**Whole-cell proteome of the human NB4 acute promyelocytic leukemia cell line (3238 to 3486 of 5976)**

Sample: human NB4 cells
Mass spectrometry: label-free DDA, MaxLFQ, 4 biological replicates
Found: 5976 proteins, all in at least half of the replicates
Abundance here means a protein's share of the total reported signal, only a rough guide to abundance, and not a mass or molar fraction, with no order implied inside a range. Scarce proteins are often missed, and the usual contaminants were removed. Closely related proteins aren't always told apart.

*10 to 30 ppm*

AACS
AAGAB
AAR2
ABCB7
ABHD11
ABI1
ABT1
ACAP1
ACBD6
ACOT13
AGPAT5
AK6
ALDH6A1
ALG5
AMPD3
ANKFY1
AP3S1
APAF1
APBB1IP
ARAF
ARFGEF2
ARL6IP4
ATG4B
ATM
ATP6AP2
ATP6V0A1
BAZ2A
BMI1
BNIP1
BRD8
BRK1
BROX
BST2
BUD13
C19orf25
CARD9
CCDC93
CD33
CD81
CD99L2
CDC16
CDK7
CDK9
CENPC
CFAP20
CHAF1B
CHMP6
CHMP7
CHPF2
CLCC1
CLIP2
CNOT4
COG4
COG5
COX20
CRELD2
CRTAP
CRYZL1
CTNNA1
CUSTOS
CXorf38
DCTN3
DDX28
DENND10/DENND10P1
DENND4C
DIP2B
DLGAP5
DMXL2
DOK3
DSG2
EBF3
EHD4
EIF1AD
EIF4EBP1
EMC7
ERCC6L
ERI1
ERLEC1
ETFDH
ETNK1
F5GX68
FECH
FES
FGFR1OP2
FIBP
FNTB
FOXRED1
FXR2
GALNS
GCA
GCC2
GGA1
GGA2
GLUL
GNAQ
GPALPP1
GPN1
GTPBP10
HEBP1
HPS3
HPS6
HS2ST1
HSF1
IGFBP7
IKBKB
INTS9
IRF3
ISOC1
ITCH
KDM3A
KDSR
KIF23
KMT2D
LIMD1
LRRFIP2
LZIC
MAFG
MAK16
MED16
MED23
MFF
MITD1
MON2
MOV10
MPHOSPH8
MRPL10
MRPL18
MRPL2
MRPL23
MRPL24
MRPL27
MRPL48
MRPL57
MRPS14
MRPS15
MRPS17
MT-CO1
MTR
MVD
NAB2
NAGA
NCF1/NCF1B/NCF1C
NCOR2
NDC1
NDUFAF1
NDUFB3
NECAP2
NOP10
NOPCHAP1
NRBF2
NSA2
NSD3
NSRP1
NUBP1
NUCB1
NUDT19
NUDT4
OAT
OTULIN
PANK4
PATL1
PAXBP1
PCBD1
PCGF1
PEF1
PIGK
PITHD1
POGLUT1
POLR1E
POLR2G
POLR2I
PRPF39
PRSS57
PSD4
PTPRA
PTPRE
PTRH2
QSOX2
RAB18
RAB44
RAB9A
RABEP2
RABGAP1
RABL3
RAD18
RCL1
RDH11
REPIN1
RGS10
RING1
RIOK1
RIPK1
RNF123
ROMO1
RPTOR
RUNX2
SACS
SAR1B
SATB2
SCYL2
SDCBP
SDE2
SDHC
SERPINB8
SIGMAR1
SLAIN2
SLC39A7
SLC43A3
SLC7A1
SNUPN
SNX17
SP1
SPECC1
SPG21
SRBD1
SRPK2
STAT5B
STING1
STK24
STUB1
STX5
SURF6
SYNGR2
SYTL1
TARBP1
TBC1D2B
TCIRG1
TDP1
TEX264
TEX30
TIMM17B
TLK2
TMED1
TMEM160
TMEM205
TOM1
TOPBP1
TRIP11
TRMT5
UBE2E2
UBE2G2
UBE2Z
UBLCP1
UQCR10
USP8
XRN1
ZNF148
ZNF22
ZNF516